== Proteome of wild-type human iPSC-derived cells at day 11 of midbrain dopaminergic neuron differentiation [1-246 of 6662] ==

Human induced pluripotent stem cells were taken through a differentiation protocol meant to produce midbrain dopaminergic neurons, the cells lost in Parkinson's disease. Whole-cell lysates were collected at day 11, when cultures consist mainly of patterned neural progenitors rather than mature neurons. These unedited cells serve as the reference for lines lacking SULF1 and SULF2, extracellular enzymes that strip 6-O-sulfate groups from heparan sulfate and so tune how growth factors such as FGFs signal.

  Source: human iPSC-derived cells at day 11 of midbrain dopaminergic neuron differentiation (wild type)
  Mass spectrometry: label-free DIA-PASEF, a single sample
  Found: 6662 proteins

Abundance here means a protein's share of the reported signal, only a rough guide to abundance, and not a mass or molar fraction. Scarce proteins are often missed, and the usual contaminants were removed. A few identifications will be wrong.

Gene name	Protein name	Share (ppm)
H2AC21	Histone H2A type 2-B	12000
H2BC12/H2BC12L/H2BC5/…	Histone H2B type 1-K	10000
ACTB	Actin, cytoplasmic 1	8000
ACTBL2	Beta-actin-like protein 2	7500
TUBA1C	Tubulin alpha-1C chain	7300
H4C1	Histone H4	7200
H3-7	Histone H3-7	6100
PTMA	Prothymosin alpha	5900
GAPDH	Glyceraldehyde-3-phosphate dehydrogenase	5700
LDHA	L-lactate dehydrogenase A chain	5500
ENO1	Alpha-enolase	5200
EEF1A2	Elongation factor 1-alpha 2	5200
PFN1	Profilin-1	4700
HSP90AA1	Heat shock protein HSP 90-alpha	4700
CFL1	Cofilin-1	4200
TPI1	Triosephosphate isomerase	4200
TRAP1	Heat shock protein 75 kDa, mitochondrial	4100
TUBB	Tubulin beta chain	3800
PGK1	Phosphoglycerate kinase 1	3800
TUBB6	Tubulin beta-6 chain	3600
PPIAL4A	Peptidyl-prolyl cis-trans isomerase A-like 4A	3500
PKM	Pyruvate kinase PKM	3500
H1-4	Histone H1.4	3400
H1-5	Histone H1.5	3400
H2AZ1/H2AZ2	Histone H2A.Z	3300
TUBA4A	Tubulin alpha-4A chain	3300
YWHAE	14-3-3 protein epsilon	3300
VIM	Vimentin	3100
H2AC4/H2AC25/H2AC6	Histone H2A type 1-B/E	3100
TUBB3	Tubulin beta-3 chain	3100
HSPA8	Heat shock cognate 71 kDa protein	3000
HSP90AB1	Heat shock protein HSP 90-beta	3000
HNRNPA2B1	Heterogeneous nuclear ribonucleoproteins A2/B1	3000
CRABP1	Cellular retinoic acid-binding protein 1	3000
HSP90B1	Endoplasmin	2800
HNRNPK	Heterogeneous nuclear ribonucleoprotein K	2800
LDHB	L-lactate dehydrogenase B chain	2700
PPIA	Peptidyl-prolyl cis-trans isomerase A	2600
IGF2BP1	Insulin-like growth factor 2 mRNA-binding protein 1	2500
MIF	Macrophage migration inhibitory factor	2500
RPL6	Large ribosomal subunit protein eL6	2400
PRDX2	Peroxiredoxin-2	2200
HNRNPC	Heterogeneous nuclear ribonucleoproteins C1/C2	2200
PTPA	Serine/threonine-protein phosphatase 2A activator	2100
RPL27A	Large ribosomal subunit protein uL15	2100
CALM1/CALM2/CALM3	Calmodulin-1	2000
RPS8	Small ribosomal subunit protein eS8	2000
HMGB2	High mobility group protein B2	2000
CANX	Calnexin	2000
TUBB2B	Tubulin beta-2B chain	2000
SRP14	Signal recognition particle 14 kDa protein	2000
HSPA5	Endoplasmic reticulum chaperone BiP	2000
H3C15	Histone H3.2	2000
PRDX4	Peroxiredoxin-4	1900
YWHAZ	14-3-3 protein zeta/delta	1900
GLRX3	Glutaredoxin-3	1900
PRDX6	Peroxiredoxin-6	1900
HNRNPU	Heterogeneous nuclear ribonucleoprotein U	1900
RPS25	Small ribosomal subunit protein eS25	1900
CRABP2	Cellular retinoic acid-binding protein 2	1900
SET	Protein SET	1900
RPS16	Small ribosomal subunit protein uS9	1900
FLRT3	Leucine-rich repeat transmembrane protein FLRT3	1900
ALDOA	Fructose-bisphosphate aldolase A	1900
PPP3CB	Serine/threonine-protein phosphatase 2B catalytic subunit beta isoform	1800
NCL	Nucleolin	1800
RPS28	Small ribosomal subunit protein eS28	1800
RPL18	Large ribosomal subunit protein eL18	1800
PDIA3	Protein disulfide-isomerase A3	1800
H2BC20P/H2BC19P	Putative histone H2B type 2-C	1800
EEF2	Elongation factor 2	1800
RPLP2	Large ribosomal subunit protein P2	1800
HSPE1	10 kDa heat shock protein, mitochondrial	1700
PCBP2	Poly(rC)-binding protein 2	1700
PDIA6	Protein disulfide-isomerase A6	1700
PRDX1	Peroxiredoxin-1	1700
RPS6	Small ribosomal subunit protein eS6	1700
MOV10	Helicase MOV-10	1700
RAN	GTP-binding nuclear protein Ran	1700
YWHAG	14-3-3 protein gamma	1600
PGAM1	Phosphoglycerate mutase 1	1600
RPL31	Large ribosomal subunit protein eL31	1600
HSPD1	60 kDa heat shock protein, mitochondrial	1600
TMSB10	Thymosin beta-10	1600
SERPINH1	Serpin H1	1600
CKB	Creatine kinase B-type	1600
RPS2	Small ribosomal subunit protein uS5	1500
FSCN1	Fascin	1500
HNRNPDL	Heterogeneous nuclear ribonucleoprotein D-like	1500
RPL11	Large ribosomal subunit protein uL5	1500
RPL4	Large ribosomal subunit protein uL4	1500
RPS3	Small ribosomal subunit protein uS3	1500
RPS18	Small ribosomal subunit protein uS13	1500
SRSF3	Serine/arginine-rich splicing factor 3	1500
PHGDH	D-3-phosphoglycerate dehydrogenase	1500
RPS27A	Ubiquitin-ribosomal protein eS31 fusion protein	1500
RPSA	Small ribosomal subunit protein uS2	1400
HNRNPA1	Heterogeneous nuclear ribonucleoprotein A1	1400
PSAT1	Phosphoserine aminotransferase	1400
RPL23A	Large ribosomal subunit protein uL23	1400
RPL30	Large ribosomal subunit protein eL30	1400
DPYSL3	Dihydropyrimidinase-related protein 3	1400
HNRNPA3	Heterogeneous nuclear ribonucleoprotein A3	1400
ST13	Hsc70-interacting protein	1400
FXR2	RNA-binding protein FXR2	1300
NPM1	Nucleophosmin	1300
NAP1L4	Nucleosome assembly protein 1-like 4	1300
HNRNPM	Heterogeneous nuclear ribonucleoprotein M	1300
EIF4A1	Eukaryotic initiation factor 4A-I	1300
PCBP1	Poly(rC)-binding protein 1	1300
YBX1	Y-box-binding protein 1	1300
EEF1B2	Elongation factor 1-beta	1300
XRCC5	X-ray repair cross-complementing protein 5	1300
RBMX	RNA-binding motif protein, X chromosome	1300
GSTP1	Glutathione S-transferase P	1300
HSPA6	Heat shock 70 kDa protein 6	1200
TUBB2A	Tubulin beta-2A chain	1200
MDH2	Malate dehydrogenase, mitochondrial	1200
SRSF6	Serine/arginine-rich splicing factor 6	1200
ERP29	Endoplasmic reticulum resident protein 29	1200
ATP5F1A	ATP synthase F(1) complex subunit alpha, mitochondrial	1200
EEF1A1	Elongation factor 1-alpha 1	1200
MYL6	Myosin light polypeptide 6	1200
HNRNPR	Heterogeneous nuclear ribonucleoprotein R	1200
DERPC	Decreased expression in renal and prostate cancer protein	1200
SRSF1	Serine/arginine-rich splicing factor 1	1200
RPL12	Large ribosomal subunit protein uL11	1200
HNRNPD	Heterogeneous nuclear ribonucleoprotein D0	1200
RPLP0	Large ribosomal subunit protein uL10	1200
VCP	Transitional endoplasmic reticulum ATPase	1200
RRBP1	Ribosome-binding protein 1	1200
RPS20	Small ribosomal subunit protein uS10	1200
EIF4A3	Eukaryotic initiation factor 4A-III	1200
RPS4X	Small ribosomal subunit protein eS4, X isoform	1200
HNRNPH1	Heterogeneous nuclear ribonucleoprotein H	1200
CCT6A	T-complex protein 1 subunit zeta	1200
RPL13	Large ribosomal subunit protein eL13	1200
NACA	Nascent polypeptide-associated complex subunit alpha, muscle-specific form	1100
KDM1A	Lysine-specific histone demethylase 1A	1100
RPL29	Large ribosomal subunit protein eL29	1100
NME1	Nucleoside diphosphate kinase A	1100
MDH1	Malate dehydrogenase, cytoplasmic	1100
SGTA	Small glutamine-rich tetratricopeptide repeat-containing protein alpha	1100
RPS9	Small ribosomal subunit protein uS4	1100
SRSF2	Serine/arginine-rich splicing factor 2	1100
DRG1	Developmentally-regulated GTP-binding protein 1	1100
TUBB4B	Tubulin beta-4B chain	1100
RPL22	Large ribosomal subunit protein eL22	1100
DDX41	Probable ATP-dependent RNA helicase DDX41	1100
LSS	Lanosterol synthase	1100
DYNC1H1	Cytoplasmic dynein 1 heavy chain 1	1100
KRT8	Keratin, type II cytoskeletal 8	1100
VDAC1	Non-selective voltage-gated ion channel VDAC1	1100
LIN28A	Protein lin-28 homolog A	1100
YWHAQ	14-3-3 protein theta	1100
RPS3A	Small ribosomal subunit protein eS1	1100
RPL7	Large ribosomal subunit protein uL30	1100
LRPAP1	Alpha-2-macroglobulin receptor-associated protein	1100
ANP32A	Acidic leucine-rich nuclear phosphoprotein 32 family member A	1100
HNRNPL	Heterogeneous nuclear ribonucleoprotein L	1100
AHCY	Adenosylhomocysteinase	1100
SRP9	Signal recognition particle 9 kDa protein	1000
ATP5F1B	ATP synthase F(1) complex subunit beta, mitochondrial	1000
CCT5	T-complex protein 1 subunit epsilon	1000
FLNC	Filamin-C	1000
GPI	Glucose-6-phosphate isomerase	1000
DDX39B	Spliceosome RNA helicase DDX39B	1000
PEBP1	Phosphatidylethanolamine-binding protein 1	1000
RPS27	Small ribosomal subunit protein eS27	1000
PARK7	Parkinson disease protein 7	1000
TPM4	Tropomyosin alpha-4 chain	1000
BAG6	Large proline-rich protein BAG6	990
GLB1	Beta-galactosidase	990
PAICS	Bifunctional phosphoribosylaminoimidazole carboxylase/phosphoribosylaminoimidazole succinocarboxamide synthetase	970
UBA1	Ubiquitin-like modifier-activating enzyme 1	970
RBBP4	Histone-binding protein RBBP4	960
VDAC2	Non-selective voltage-gated ion channel VDAC2	960
SFPQ	Splicing factor, proline- and glutamine-rich	950
RPS21	Small ribosomal subunit protein eS21	950
GDI2	Rab GDP dissociation inhibitor beta	950
CTSB	Cathepsin B	940
CCT8	T-complex protein 1 subunit theta	940
STMN1	Stathmin	940
PGD	6-phosphogluconate dehydrogenase, decarboxylating	940
RPL34	Large ribosomal subunit protein eL34	930
PTBP1	Polypyrimidine tract-binding protein 1	930
FKBP3	Peptidyl-prolyl cis-trans isomerase FKBP3	930
PHB1	Prohibitin 1	920
RPS11	Small ribosomal subunit protein uS17	920
NAP1L1	Nucleosome assembly protein 1-like 1	920
CLIC1	Chloride intracellular channel protein 1	910
MARCKSL1	MARCKS-related protein	910
PTGES3	Prostaglandin E synthase 3	910
HSPA1A/HSPA1B	Heat shock 70 kDa protein 1A	900
PRKDC	DNA-dependent protein kinase catalytic subunit	900
HSPA4	Heat shock 70 kDa protein 4	900
DDX17	Probable ATP-dependent RNA helicase DDX17	900
PARP1	Poly [ADP-ribose] polymerase 1	890
P4HB	Protein disulfide-isomerase	890
NONO	Non-POU domain-containing octamer-binding protein	890
HSPA9	Stress-70 protein, mitochondrial	890
RPL21	Large ribosomal subunit protein eL21	880
STIP1	Stress-induced-phosphoprotein 1	880
SLC25A3	Solute carrier family 25 member 3	880
RPL14	Large ribosomal subunit protein eL14	880
ATP6V1H	V-type proton ATPase subunit H	870
MYO9B	Unconventional myosin-IXb	870
RPL27	Large ribosomal subunit protein eL27	870
ANP32B	Acidic leucine-rich nuclear phosphoprotein 32 family member B	860
GOLGB1	Golgin subfamily B member 1	860
RPS17	Small ribosomal subunit protein eS17	860
STOM	Stomatin	860
CAPZA2	F-actin-capping protein subunit alpha-2	850
RPL5	Large ribosomal subunit protein uL18	850
PPIP5K2	Inositol hexakisphosphate and diphosphoinositol-pentakisphosphate kinase 2	840
ANXA2	Annexin A2	840
PHB2	Prohibitin-2	840
GNAI3	Guanine nucleotide-binding protein G(i) subunit alpha-3	840
RPL24	Large ribosomal subunit protein eL24	840
ARF4	ADP-ribosylation factor 4	840
RPL32	Large ribosomal subunit protein eL32	830
DSTN	Destrin	830
SMC1A	Structural maintenance of chromosomes protein 1A	830
PABPC4	Polyadenylate-binding protein 4	830
LMNB1	Lamin-B1	820
RPS12	Small ribosomal subunit protein eS12	820
HMGB1	High mobility group protein B1	820
RPL3	Large ribosomal subunit protein uL3	820
FH	Fumarate hydratase, mitochondrial	810
EPB41	Protein 4.1	810
RPL18A	Large ribosomal subunit protein eL20	810
XRCC6	X-ray repair cross-complementing protein 6	810
PFN2	Profilin-2	810
SLC25A5	ADP/ATP translocase 2	800
TRIM28	Transcription intermediary factor 1-beta	800
UCK2	Uridine-cytidine kinase 2	800
SCRN2	Secernin-2	800
RPL26	Large ribosomal subunit protein uL24	800
DHX16	Pre-mRNA-splicing factor ATP-dependent RNA helicase DHX16	800
KPNB1	Importin subunit beta-1	790
ILF3	Interleukin enhancer-binding factor 3	790
RPL10A	Large ribosomal subunit protein uL1	790
MACROH2A1	Core histone macro-H2A.1	780
SAP130	Histone deacetylase complex subunit SAP130	780
RPL7A	Large ribosomal subunit protein eL8	780
SRSF7	Serine/arginine-rich splicing factor 7	770

Histones, actin, tubulins and glycolytic enzymes such as GAPDH, LDHA, ENO1 and PKM lead the list, as expected for fast-growing cultured cells. Neural and developmental markers rank high, including beta-III tubulin (TUBB3), vimentin, cellular retinoic acid-binding protein 1 (CRABP1) and the oncofetal RNA-binding protein IGF2BP1, which fits early neural progenitors. Values are each protein's share of the total measured intensity, not absolute amounts. The culture is a mixed, still-differentiating population, so these levels reflect an average over several cell states.